Oryza sativa Os05g0566500 (Eukaryotic translation initiation factor 3 subunit D)

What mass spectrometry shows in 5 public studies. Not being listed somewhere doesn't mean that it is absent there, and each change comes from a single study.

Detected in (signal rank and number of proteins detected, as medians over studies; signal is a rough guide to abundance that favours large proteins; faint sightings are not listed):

* shoot; rank 590 of 4300 (1 study)
* shoot (Oryza sativa with Rhizoctonia solani); rank 630 of 4300 (1 study)
* seed; rank 1200 of 6000 (1 study)
* leaf; rank 2600 of 7700 (4 studies, 650 to 4900)

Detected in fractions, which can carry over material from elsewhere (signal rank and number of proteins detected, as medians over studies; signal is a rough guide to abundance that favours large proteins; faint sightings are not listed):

* shoot, extracellular vesicles; rank 990 of 3900 (1 study)

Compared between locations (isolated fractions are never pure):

* seed vs leaf [Oryza sativa]: 1.9× lower (n=3)